**SF3A2 – Splicing factor 3A subunit 2, Homo sapiens [Q15428] (entries 1 to 286 of 859)**

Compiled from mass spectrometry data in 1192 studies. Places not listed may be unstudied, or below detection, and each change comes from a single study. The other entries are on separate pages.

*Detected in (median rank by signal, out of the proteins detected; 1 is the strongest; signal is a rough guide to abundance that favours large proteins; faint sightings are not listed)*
  Merkel cell carcinoma xenograft tumor (Homo sapiens with Mus musculus): #680 of 11000 (1 study)
  fibroblasts (Homo sapiens with Human betaherpesvirus 5): #590 of 6900 (1 study)
  Flp-In 293 cells: #650 of 7700 (1 study)
  lymphoma cell lines: #730 of 9100 (1 study)
  HEK293 Flp-In cells: #770 of 8400 (1 study)
  GSC456 glioblastoma stem cells: #720 of 7000 (1 study)
  hESC-derived organoids: #750 of 7200 (1 study)
  LPS141 cells: #720 of 6600 (1 study)
  RH36 cells: #580 of 4300 (1 study)
  MOLT-4 cells: #680 of 5600 (2 studies, 550 to 810)
  1321N1 cells: #960 of 11000 (1 study)
  HSMM-C3 cells: #600 of 4100 (1 study)
  SW480 and SW620 cells: #580 of 3700 (1 study)
  SK-MEL-2 cells: #790 of 6600 (1 study)
  RC-K8 cells: #870 of 7800 (1 study)
  KM12SM cells: #810 of 6700 (1 study)
  neural progenitor cells: #850 of 7300 (3 studies, 800 to 910)
  acute myeloid leukemia cells: #660 of 4300 (1 study)
  SK-N-BE(2) cells: #820 of 6600 (2 studies, 770 to 870)
  SK-MEL-147 cells: #910 of 8000 (1 study)
  Mast97 cells: #950 of 8700 (1 study)
  JeKo-1 cells: #770 of 5500 (1 study)
  KM12C cells: #860 of 6800 (1 study)
  low-grade serous ovarian carcinoma cell lines: #780 of 5500 (1 study)
  HEK293T cells (Homo sapiens with Severe acute respiratory syndrome coronavirus 2): #760 of 5200 (1 study)
  SNU-423 cells: #860 of 6600 (1 study)
  Hep3B2.1-7 cells: #860 of 6600 (1 study)
  H460 cells: #740 of 4800 (2 studies, 720 to 750)
  293T cells (Homo sapiens with Severe acute respiratory syndrome coronavirus 2): #940 of 7600 (1 study)
  T-REx-293 cells: #910 of 7100 (2 studies, 590 to 1200)
  MD55A3 cells: #960 of 7700 (1 study)
  CD34+ hematopoietic stem/progenitor cells: #920 of 7000 (1 study)
  neural stem cells: #1000 of 8400 (2 studies, 660 to 1400)
  TEX cells: #920 of 6800 (1 study)
  293T cells: #820 of 5400 (2 studies, 720 to 930)
  Jurkat cells: #850 of 5600 (19 studies, middle half 780 to 1100)
  AC16 cells (Homo sapiens with Severe acute respiratory syndrome coronavirus 2): #750 of 4400 (1 study)
  Ewing sarcoma cells: #980 of 7300 (1 study)
  double-positive cells: #880 of 5800 (1 study)
  HAP1 cells: #970 of 7000 (12 studies, middle half 850 to 1100)
  KCNR cells: #1100 of 8700 (1 study)
  MAST109 cells: #1100 of 8700 (1 study)
  T-ALL cells: #810 of 4800 (2 studies, 800 to 820)
  NLF cells: #700 of 3600 (1 study)
  RD cells: #1000 of 7700 (2 studies, 640 to 1400)
  embryonic stem cells: #990 of 7100 (6 studies, 640 to 1800)
  neurons: #900 of 5800 (1 study)
  prostate cancer organoids: #1000 of 7100 (1 study)
  lung airway cells: #460 of 1500 (1 study)
  AMO-1 cells: #760 of 3900 (2 studies, 450 to 1100)
  bone marrow: #750 of 3800 (2 studies, 580 to 910)
  SW620 cells: #980 of 6500 (5 studies, 820 to 1400)
  THP-1 cells (Homo sapiens with Semliki Forest virus): #850 of 4900 (1 study)
  intermediate monocytes: #780 of 4100 (1 study)
  RMG-1 cells: #610 of 2500 (1 study)
  H9 embryonic stem cells: #820 of 4600 (1 study)
  iPSC-derived cardiomyocyte differentiation culture: #800 of 4400 (1 study)
  HEK293 cells: #930 of 5700 (48 studies, middle half 780 to 1200)
  SK-N-BE(2) cells (Homo sapiens with Human alphaherpesvirus 3): #920 of 5600 (1 study)
  LS180 cells: #1300 of 11000 (1 study)
  HMC3 cells: #1100 of 8100 (2 studies, 820 to 1400)
  HMy2.C1R cells: #1100 of 7700 (1 study)
  trophectoderm-like cells: #1200 of 8600 (1 study)
  RS4;11 cells: #970 of 5800 (1 study)
  Calu-3 cells: #1100 of 7400 (2 studies, 970 to 1200)
  PLB-985 cells: #980 of 5900 (1 study)
  KYSE-270 cells: #1200 of 8300 (1 study)
  SNU-C5 cells (Homo sapiens with Escherichia coli): #1200 of 9100 (1 study)
  Kasumi-1 cells: #870 of 4500 (3 studies, 720 to 1100)
  MV4-11 cells: #1000 of 6300 (6 studies, 650 to 1300)
  KMS-34 cells: #890 of 4700 (1 study)
  pluripotent stem cells: #980 of 5600 (1 study)
  BLM cells: #1100 of 7700 (1 study)
  SK-MEL-28 cells: #1100 of 7000 (2 studies, 1000 to 1200)
  kidney endothelial cells: #1200 of 8500 (1 study)
  tumor pericytes: #990 of 5600 (1 study)
  A431 cells: #1000 of 6200 (4 studies, 850 to 1700)
  RPMI-8226 cells: #920 of 4900 (3 studies, 590 to 1100)
  U937 cells: #970 of 5400 (6 studies, 540 to 1700)
  BT40 cells: #910 of 4600 (1 study)
  KG-1 cells: #1000 of 6000 (1 study)
  SEM cells: #1200 of 8100 (1 study)
  aortic smooth muscle cells: #980 of 5300 (1 study)
  SK-MEL-239 cells: #920 of 4700 (1 study)
  neuroblastoma cells: #700 of 2700 (2 studies, 280 to 1100)
  HSC-6 cells: #770 of 3200 (1 study)
  N/TERT-1 keratinocytes: #1100 of 6900 (1 study)
  medulloblastoma tumor: #1200 of 8300 (1 study)
  BEAS-2B cells: #680 of 2500 (3 studies, 460 to 1300)
  SNU-C5 cells: #1200 of 8000 (1 study)
  AML cells: #1000 of 5800 (4 studies, 940 to 1300)
  HMEC-1 cells: #780 of 3300 (1 study)
  cervical squamous cell carcinoma cells: #1100 of 6300 (1 study)
  Huh7 cells: #1100 of 6900 (13 studies, middle half 1000 to 1200)
  T2 cells: #930 of 4700 (1 study)
  U1 cells (Homo sapiens with Human immunodeficiency virus 1): #1100 of 6400 (1 study)
  PeTa cells: #840 of 3700 (1 study)
  HEL cells: #1000 of 5500 (1 study)
  Huh7 cells (Homo sapiens with Severe acute respiratory syndrome coronavirus 2): #1100 of 5900 (2 studies, 990 to 1100)
  thymus: #770 of 3100 (1 study)
  stem cell-derived cerebral organoids: #1000 of 5600 (1 study)
  stem cell-derived cardiomyocyte aggregates: #880 of 4000 (1 study)
  HEK293T cells: #1000 of 5300 (45 studies, middle half 860 to 1500)
  SD-1 cells: #1100 of 5700 (1 study)
  NCI-H2030 cells: #1100 of 5600 (2 studies, 840 to 1300)
  MDA-MB-435 cells: #630 of 2000 (1 study)
  patient-derived glioblastoma cells: #900 of 4100 (1 study)
  OPM-2 cells: #1300 of 8100 (1 study)
  NT2 cells: #1100 of 6100 (2 studies, 810 to 1400)
  testis: #1100 of 5700 (1 study)
  HFFF-TERT fibroblasts (Homo sapiens with human cytomegalovirus): #1100 of 5800 (1 study)
  LP-1 cells: #1300 of 8100 (1 study)
  brain endothelial cells: #1300 of 8500 (1 study)
  hematopoietic stem cells: #850 of 3500 (1 study)
  OCI-AML5 cells: #1100 of 5900 (1 study)
  CD4+ T cells: #1000 of 5200 (4 studies, 740 to 1800)
  IMR-32 cells: #820 of 3200 (1 study)
  medulloblastoma: #1300 of 7700 (2 studies, 1200 to 1400)
  1BR3-hTERT cells: #1200 of 7400 (1 study)
  giant cell tumor of bone cells: #1200 of 7000 (1 study)
  Calu-3 cells (Homo sapiens with Severe acute respiratory syndrome coronavirus 2): #1300 of 7400 (4 studies, 1200 to 2100)
  NBL-S cells: #910 of 3900 (1 study)
  T cells: #910 of 3900 (6 studies, 510 to 1700)
  THP-1 cells: #1000 of 5000 (16 studies, middle half 800 to 1300)
  PANC-1 and stellate cell co-culture: #690 of 2200 (1 study)
  Ramos cells: #980 of 4500 (5 studies, 690 to 2400)
  1411H cells: #670 of 2100 (1 study)
  OMM2.3 cells: #840 of 3300 (1 study)
  iPSC-derived dopaminergic neurons: #1400 of 8800 (1 study)
  prostate cancer cells: #1200 of 7100 (3 studies, 1100 to 1300)
  lung endothelial cells: #1400 of 8500 (1 study)
  SH-SY5Y cells: #1300 of 7300 (14 studies, middle half 840 to 1600)
  LX-2 cells: #1300 of 7300 (2 studies, 1200 to 1300)
  tonsil: #1000 of 5000 (1 study)
  MM.1S cells: #1100 of 5600 (8 studies, middle half 1000 to 1300)
  K562 cells: #1200 of 6000 (22 studies, middle half 860 to 1500)
  PNT1A cells: #1100 of 5300 (1 study)
  OCI-AML2 cells: #1100 of 5200 (2 studies, 880 to 1300)
  OCI-AML3 cells: #990 of 4300 (3 studies, 830 to 1200)
  KG-1a cells: #1200 of 6000 (1 study)
  peripheral blood AML blasts: #1100 of 5500 (1 study)
  SCaBER cells: #1100 of 5400 (1 study)
  DAOY cells: #1200 of 5900 (2 studies, 510 to 1800)
  memory T cells: #1100 of 5500 (1 study)
  SW1990 cells: #1300 of 7000 (1 study)
  UT-7 cells: #1200 of 5900 (1 study)
  osteosarcoma cells: #1300 of 7100 (1 study)
  VCaP cells: #1200 of 6300 (2 studies)
  naive T cells: #1100 of 5400 (1 study)
  BE(2)-C cells: #1100 of 5400 (2 studies, 1000 to 1300)
  skin tumor: #1200 of 6500 (1 study)
  brainstem organoids: #850 of 3000 (1 study)
  PL-21 cells: #1200 of 5700 (1 study)
  MUTZ-3 cells: #1000 of 4200 (1 study)
  umbilical cord blood: #720 of 2200 (1 study)
  CD8+ T cells: #790 of 2600 (3 studies, 520 to 1600)
  HPNE cells: #1100 of 4900 (1 study)
  NB4 cells: #1100 of 4900 (2 studies, 970 to 1200)
  A375 cells: #1200 of 5800 (15 studies, middle half 1000 to 1500)
  A375R cells: #1200 of 5600 (1 study)
  NALM-6 cells: #1400 of 8100 (1 study)
  gastric cancer cell lines: #1400 of 7500 (1 study)
  C-28/I2 cells: #970 of 3800 (1 study)
  imBMEP-A cells: #930 of 3500 (1 study)
  iPSC-derived cardiac cells: #1300 of 6800 (1 study)
  EGI-1 cells: #1200 of 5800 (1 study)
  lentoid bodies: #1500 of 8700 (1 study)
  H1299 cells: #1300 of 7300 (3 studies, 1300 to 1900)
  HK-2 cells: #1100 of 4600 (2 studies, 560 to 1600)
  AC16 cells: #1300 of 6500 (2 studies, 1200 to 1400)
  SK-N-SH cells: #910 of 3300 (1 study)
  SCC-25 cells: #910 of 3300 (1 study)
  HT-1080 cells: #1100 of 5000 (5 studies, 290 to 1300)
  pluripotent stem cell-derived neurons: #1000 of 4100 (1 study)
  HEL92.1.7 cells: #1200 of 5800 (1 study)
  EOL-1 cells: #1200 of 5900 (1 study)
  ME-1 cells: #1200 of 5800 (1 study)
  AsPC-1 cells: #1200 of 5300 (2 studies, 1100 to 1200)
  ML-2 cells: #1200 of 5800 (1 study)
  iPSC-derived midbrain progenitor cells: #1300 of 6700 (1 study)
  PANC-1 cells: #1300 of 6200 (6 studies, 610 to 1400)
  22Rv1 cells: #1200 of 5100 (8 studies, middle half 970 to 1500)
  143B cells: #1100 of 4500 (1 study)
  JHOC-5 cells: #1300 of 6900 (2 studies, 770 to 1900)
  SK-N-SH cells (Homo sapiens with Japanese encephalitis virus): #910 of 3200 (1 study)
  iPSC-derived myoblasts: #1200 of 5700 (1 study)
  SK-N-SH cells (Homo sapiens with West Nile virus): #920 of 3200 (1 study)
  LNCaP AI cells: #1300 of 6700 (1 study)
  HL-60 cells: #1200 of 5500 (4 studies, 540 to 1300)
  peripheral blood leukocytes: #1000 of 4100 (1 study)
  SW480 cells: #1300 of 6700 (8 studies, middle half 960 to 1600)
  OVCAR-3 cells: #1400 of 7300 (3 studies, 1100 to 1700)
  conventional CD4+ T cells: #900 of 3000 (1 study)
  92-1 cells: #900 of 2900 (1 study)
  HCC1937 cells: #1100 of 4100 (1 study)
  MOLM-13 cells: #1300 of 5800 (3 studies, 1200 to 1400)
  MKL-1 cells (Homo sapiens with Merkel cell polyomavirus): #1000 of 3900 (1 study)
  fibroblasts: #1300 of 5700 (6 studies, 920 to 3200)
  liver endothelial cells: #1500 of 8400 (1 study)
  OV231 cells: #1400 of 7200 (1 study)
  NCI-H1568 cells: #1400 of 7200 (1 study)
  SIG-M5 cells: #1300 of 5800 (1 study)
  urothelial cells (Homo sapiens with BK polyomavirus): #1500 of 7500 (1 study)
  neural retina: #480 of 810 (1 study)
  SKM-1 cells: #1300 of 6000 (1 study)
  MDA-MB-415 cells: #1100 of 4000 (1 study)
  cultured cancer cells: #1500 of 8300 (1 study)
  stem cell-derived islets: #1200 of 4700 (1 study)
  blood outgrowth endothelial cells: #1500 of 8300 (1 study)
  regulatory T cells: #940 of 3100 (1 study)
  HLE-B3 cells: #1200 of 4600 (1 study)
  bile duct: #1200 of 4600 (1 study)
  HaCaT cells (Homo sapiens with Human alphaherpesvirus 1): #1300 of 5800 (1 study)
  iPSC-derived astrocytes (Homo sapiens with JC polyomavirus): #1500 of 7600 (1 study)
  QBI-293 cells: #1400 of 7000 (1 study)
  H1975 cells: #940 of 3000 (1 study)
  iPSC-derived cardiomyocytes: #1300 of 6000 (7 studies, 800 to 3400)
  WaGa cells (Homo sapiens with Merkel cell polyomavirus): #1100 of 4200 (1 study)
  NCI-H1975 cells: #1300 of 5500 (2 studies, 980 to 1600)
  HCT116 cells: #1200 of 5100 (34 studies, middle half 1100 to 1600)
  pancreatic cancer cells: #1400 of 6300 (3 studies, 1200 to 1700)
  glioma stem cells: #1400 of 7000 (3 studies, 1300 to 1700)
  frontal lobe: #940 of 3000 (1 study)
  HFFF-TERT fibroblasts: #1400 of 6900 (2 studies, 1200 to 1600)
  diffuse intrinsic pontine glioma cells: #880 of 2600 (1 study)
  cardiac endothelial cells: #1600 of 8400 (1 study)
  endothelial colony forming cells: #1600 of 8300 (1 study)
  peripheral blood leukemia cells: #1300 of 5600 (3 studies, 1100 to 1300)
  Huh1 cells: #1300 of 5900 (2 studies, 1200 to 1400)
  dermal lymphatic endothelial cells: #1200 of 4600 (1 study)
  OECM-1 cells: #1400 of 6700 (1 study)
  KM12 cells: #1300 of 5500 (2 studies)
  SK-OV-3 cells: #1100 of 3900 (5 studies, 660 to 2000)
  pericytes: #1400 of 6500 (1 study)
  SaOS-2 cells: #1300 of 5400 (2 studies, 960 to 1600)
  NCI-H23 cells: #1400 of 6100 (2 studies, 1200 to 1500)
  RKO cells: #1300 of 5200 (9 studies, middle half 1100 to 1400)
  MelJuSo cells: #1300 of 5000 (2 studies, 1100 to 1400)
  HFFF-TERT fibroblasts (Homo sapiens with Vaccinia virus): #1500 of 6900 (2 studies, 1300 to 1600)
  H1792 cells: #960 of 2900 (1 study)
  induced pluripotent stem cells: #1500 of 7000 (20 studies, middle half 1100 to 1900)
  A549 cells (Homo sapiens with Human adenovirus C serotype 5): #1300 of 5600 (1 study)
  Mono-Mac-6 cells: #1400 of 6000 (1 study)
  CD3+ T cells: #1000 of 3100 (1 study)
  UM-UC-3 cells: #1200 of 4100 (2 studies, 1100 to 1200)
  KM12L4a cells: #1300 of 5600 (1 study)
  P12-ICHIKAWA cells: #1000 of 3300 (1 study)
  PSN1 cells: #1700 of 8900 (1 study)
  NCI-H292 cells: #1400 of 6000 (1 study)
  ABC-1 cells: #1000 of 3300 (1 study)
  MIA PaCa-2 cells: #1400 of 5600 (10 studies, middle half 1300 to 1600)
  LNCaP cells: #1400 of 6100 (6 studies, 1300 to 3800)
  Capan-2 cells: #1300 of 4900 (1 study)
  iPSC-derived podocytes: #1100 of 3400 (1 study)
  U-87 MG cells: #1600 of 7400 (3 studies, 1100 to 1700)
  LS174T cells: #1300 of 4700 (2 studies, 940 to 1600)
  urothelial cells: #1600 of 7500 (1 study)
  endothelial cells: #1200 of 4300 (1 study)
  mobilized peripheral blood CD34+ cells: #1700 of 8300 (1 study)
  2102Ep cells: #1000 of 3200 (1 study)
  SUM159PT cells: #1400 of 5600 (6 studies, 670 to 1900)
  MFM223 and MDA-MB-231 cells: #1500 of 6900 (1 study)
  iPSC-derived endothelial cells: #1500 of 6700 (1 study)
  WM239A cells: #1600 of 7200 (1 study)
  HEK293T cells (Homo sapiens with Human immunodeficiency virus 2): #550 of 890 (1 study)
  Ishikawa cells: #1400 of 5400 (2 studies, 1100 to 1600)
  HK-2 cells (Homo sapiens with Severe acute respiratory syndrome coronavirus 2): #1200 of 4300 (1 study)
  ovarian tumor: #1600 of 7300 (3 studies, 1500 to 2000)
  Huh-7 Lunet cells: #970 of 2700 (1 study)
  blastocyst: #1400 of 5800 (1 study)
  embryoid bodies: #1600 of 7200 (1 study)
  ALL-SIL cells: #1100 of 3300 (1 study)
  bronchial epithelial cells (Homo sapiens with Severe acute respiratory syndrome-related coronavirus): #1400 of 5400 (1 study)
  BT-474 cells: #1400 of 5800 (4 studies, 750 to 1900)
  leukemic stem/progenitor cells: #1700 of 7800 (1 study)
  SU-DIPGXIII cells: #970 of 2600 (1 study)
  mesenchymal stem cells: #1600 of 6900 (2 studies, 1200 to 1900)
  mammary epithelial and breast cancer cell lines: #1200 of 4300 (1 study)
  bronchial epithelial cells (Homo sapiens with Severe acute respiratory syndrome coronavirus 2): #1400 of 5400 (1 study)
  astrocytes (Homo sapiens with Human immunodeficiency virus 1 with Severe acute respiratory syndrome coronavirus 2): #1400 of 5600 (1 study)
  glioblastoma cells: #1500 of 6400 (5 studies, 1300 to 2800)
  KARPAS-45 cells: #1100 of 3400 (1 study)
  A1847 cells: #1300 of 4400 (1 study)
  A431/CCKBR cells: #1100 of 3500 (1 study)
  peripheral blood mononuclear cells: #1500 of 6100 (4 studies, 1300 to 2000)
  OMM2.5 cells: #1100 of 3400 (1 study)